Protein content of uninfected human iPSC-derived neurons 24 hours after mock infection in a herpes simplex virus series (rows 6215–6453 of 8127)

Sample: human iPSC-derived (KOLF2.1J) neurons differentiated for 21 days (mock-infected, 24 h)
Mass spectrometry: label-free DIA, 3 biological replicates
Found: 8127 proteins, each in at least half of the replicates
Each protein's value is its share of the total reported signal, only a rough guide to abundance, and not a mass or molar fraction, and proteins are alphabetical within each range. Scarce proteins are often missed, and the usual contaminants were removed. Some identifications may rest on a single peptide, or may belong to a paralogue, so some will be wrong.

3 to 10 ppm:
ADAM19
ADCY2
AGFG2
ALG10B/ALG10
AMMECR1L
AMZ2
ANXA11
ARAF
ARAP1
AREL1
ARHGAP28
ASB1
B3GALNT1
B4GALT4
BANP
BAZ1A
BCL7C
BECN1
BORCS5
BRF2
C2orf49
CA2
CARMIL1
CCDC174
CDC37L1
CDH7
CDK13
CDK19/CDK8
CELF6
CEP85
CHD9
CHEK1
CHPF
CHPF2
CHST10
CHST15
CKAP2
CLK3
CNGA3
COX11
CROT
CWC15
CYP7B1
DAB1
DAGLA
DCUN1D4
DDX25
DDX28
DDX31
DDX55
DENND1B
DENND6A
DGKI
DHRSX
DHX32
DNAAF9
DOCK1
DPM3
ECD
ECHDC3
EFCAB7
EMC9
EP300
EPHA2
ERCC6
ERO1B
ESF1
F2R
FAH
FAM13C
FAM167A
FAM221A
FAM76B
FBXW8
FCSK
FNDC10
GARRE1
GEMIN8
GNAT3
GPATCH8
GRK4
HCN2
HIGD2A
HLTF
HPCA
HYCC1
HYPK
IFT172
IFT56
INPP5E
IQSEC2
IQSEC3
ISCU
ITFG2
KCNB1
KCNN3
KCTD9
KHNYN
KIAA1671
KLHL25
KNDC1
L1TD1
LEPROTL1
LLGL2
LMBRD2
LRIG2
LRRC28
LUZP1
MAB21L1/MAB21L2
MACIR
MAN2A2
MED20
MID1
MPND
MTERF4
MTM1
MTNAP1
MTRF1L
MTSS2
MTUS2
MYO1D/MYO1G
NAB2
NADK
NAPEPLD
NATD1
NCOR1
NDST1
NDUFV3
NEK3
NFKBIE
NFRKB
NKAIN3
NLGN1
NMRAL1
NRDE2
NRP2
NSG2
NWD2
NYAP2
OGFOD3
OGFRL1
OTX1/OTX2
PAQR3
PBXIP1
PGGT1B
PHF8
PHOSPHO2
PIGM
PLA2G6
PLCD3
PLIN3
PMS2
POLI
POLR3D
PPIL2
PPP1R14A
PRKAR1B
PRKG2
PTPDC1
PTPRN
RAB36
RAB3IL1
RAD1
RBM20
RBMS3
RC3H2
RCOR1
RFX1
RIF1
RILPL1
RNF130
RNF34
ROR2
RPF1
RPS6KA2
SEMA6A
SEPSECS
SEPTIN10
SERGEF
SETD7
SGSM1
SH3BP5L
SIPA1
SLC24A3
SLC27A3
SLC2A13
SLC35C1
SLC39A11
SLC39A3
SLCO3A1
SLFN5
SLITRK1
SMIM11
SMIM12
SNX8
SORCS1
SPRED3
SQSTM1
STIMATE
STK33
STMN3
STMN4
SUFU
SUPT20H
SWAP70
TAF2
TAF9/TAF9B
TBC1D1
TBC1D19
TCEAL4
TGOLN2
THSD7B
TIMELESS
TMEM115
TMEM63C
TNFRSF10B
TOMM7
TRIM25
TRIM9
TSC22D1
UAP1L1
UBE2G2
UBE2J2
UNC5D
UQCC5
URGCP
USP27X
USP3
VMA22
VPS54
VPS9D1
VSTM2L
WHR1
ZC4H2
ZDHHC13
ZFYVE26
ZNF281
ZNF609
ZWILCH